# MYH10 – Myosin heavy chain 10, Equus caballus [A0A9L0SC87]

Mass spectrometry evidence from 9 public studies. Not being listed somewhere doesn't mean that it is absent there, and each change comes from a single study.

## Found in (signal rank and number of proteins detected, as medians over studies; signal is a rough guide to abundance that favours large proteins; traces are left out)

• myofibroblasts [#30 of 3200 (1 study)]
• dental pulp [#38 of 880 (1 study)]
• deep digital flexor tendon [#130 of 3900 (1 study)]
• superficial digital flexor tendon [#150 of 4600 (1 study)]
• common digital extensor tendon [#150 of 3800 (1 study)]
• endometrium [#730 of 2000 (1 study)]
• left atrium [#1100 of 3100 (3 studies, 680 to 2700)]
• left ventricle [#1400 of 3600 (2 studies, 780 to 2000)]
• right atrium [#1400 of 3900 (2 studies, 760 to 2100)]
• articular cartilage [#1600 of 3000 (1 study)]
• right ventricle [#2100 of 4600 (1 study)]

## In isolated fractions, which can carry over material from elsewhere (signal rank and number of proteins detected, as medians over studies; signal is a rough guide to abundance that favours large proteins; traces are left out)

• superficial digital flexor tendon, interfascicular matrix [#33 of 370 (1 study)]